Title: Macaca fascicularis HDLBP – High density lipoprotein binding protein

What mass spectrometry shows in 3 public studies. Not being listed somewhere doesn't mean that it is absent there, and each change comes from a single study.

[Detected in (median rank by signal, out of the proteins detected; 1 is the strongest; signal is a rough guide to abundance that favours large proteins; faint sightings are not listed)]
* liver	no. 900 of 4300 (1 study)
* cerebral cortex	no. 1200 of 5300 (1 study)
* spinal cord	no. 1400 of 5200 (1 study)

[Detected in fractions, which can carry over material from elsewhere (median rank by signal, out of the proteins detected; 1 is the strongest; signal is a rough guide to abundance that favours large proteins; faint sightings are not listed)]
* cerebral cortex, synaptosomes	no. 1100 of 7900 (1 study)